Heat stress versus control temperature in flag leaves of bread wheat cultivar Sonalika, day 7 (negative-mode LC-MS)

Sonalika bread wheat plants were kept fully irrigated from anthesis at either control temperature (24 °C day/18 °C night) or high temperature (36 °C day/28 °C night). Flag leaves were sampled after 7 days. Polar extracts were analysed by reversed-phase LC-MS in negative ion mode, which captures organic acids, sugars and amino acids.

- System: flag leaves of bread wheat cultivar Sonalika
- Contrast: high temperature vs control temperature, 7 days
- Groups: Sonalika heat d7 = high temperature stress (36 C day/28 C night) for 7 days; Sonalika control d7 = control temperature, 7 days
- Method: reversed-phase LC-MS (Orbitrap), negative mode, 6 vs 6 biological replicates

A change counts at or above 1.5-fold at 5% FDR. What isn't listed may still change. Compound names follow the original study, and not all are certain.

Of 95 compounds compared, 23 were higher and 22 lower in “Sonalika heat d7” than in “Sonalika control d7”.

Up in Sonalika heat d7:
- Tryptophan: 19-fold, 6/6 agree
- Serine: 13-fold, 6/6 agree
- 5-Hydroxytryptophan: 12-fold, 6/6 agree
- N-Methylglutamic acid: 10-fold, 6/6 agree
- Proline: 9.4-fold, 6/6 agree
- Deoxyuridine: 5.9-fold, 6/6 agree
- 1-Methyladenosine: 4.9-fold, 6/6 agree
- Xanthine: 4.5-fold, 6/6 agree
- Histidine: 3.7-fold, 6/6 agree
- Tyrosine: 3.6-fold, 6/6 agree
- Kynurenic acid: 3.4-fold, 6/6 agree
- Valine: 3.2-fold, 6/6 agree
- Isoleucine: 3-fold, 6/6 agree
- Asparagine: 2.7-fold, 6/6 agree
- 2-Hydroxyisobutyric acid: 2.6-fold, 6/6 agree
- Methionine: 2.5-fold, 6/6 agree
- Guanine: 2.4-fold, 6/6 agree
- DOPA: 2-fold, 6/6 agree
- Guanosine: 1.8-fold, 6/6 agree
- Mannitol: 1.7-fold, 6/6 agree
- Uridine: 1.6-fold, 6/6 agree
- Malonic acid: 1.6-fold, 6/6 agree
- Dihydroorotic acid: 1.5-fold, 6/6 agree

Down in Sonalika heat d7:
- 2-Phosphoglyceric acid: 18-fold, 6/6 agree
- Quinic acid: 16-fold, 6/6 agree
- Shikimic acid: 9.3-fold, 6/6 agree
- 2,5-Dihydroxybenzoic acid: 4.7-fold, 6/6 agree
- ADP: 4.1-fold, 4/4 agree
- Glyceric acid: 3.6-fold, 6/6 agree
- Ascorbic acid: 3.4-fold, 6/6 agree
- Sarcosine or beta-Alanine: 3.3-fold, 6/6 agree
- Aspartic acid: 2.9-fold, 6/6 agree
- Glucose or Fructose: 2.5-fold, 6/6 agree
- Pyridoxal: 2.3-fold, 6/6 agree
- N-Acetylglutamic acid: 2.3-fold, 6/6 agree
- Isocitric acid: 2.2-fold, 6/6 agree
- Glucaric acid: 2-fold, 6/6 agree
- Tartaric acid: 1.9-fold, 6/6 agree
- Hexose: 1.9-fold, 6/6 agree
- Oxaloacetic acid: 1.8-fold, 6/6 agree
- Glycolic acid: 1.8-fold, 5/6 agree
- 4-Coumaric acid: 1.7-fold, 6/6 agree
- Gluconic acid or Gulonolactone: 1.6-fold, 6/6 agree
- Malic acid: 1.5-fold, 6/6 agree
- Glucuronic acid or Glucuronolactone or Galacturonic acid: 1.5-fold, 6/6 agree

Shikimic and quinic acids fall sharply under heat while tryptophan, tyrosine and 5-hydroxytryptophan rise, consistent with flux from the shikimate pathway into aromatic amino acids. Serine rises strongly as 2-phosphoglyceric and glyceric acids fall, pointing to altered photorespiratory and glycolytic metabolism. Control leaves of this cultivar sampled three days later partly share the pattern, so part of the response may overlap with normal post-flowering ageing.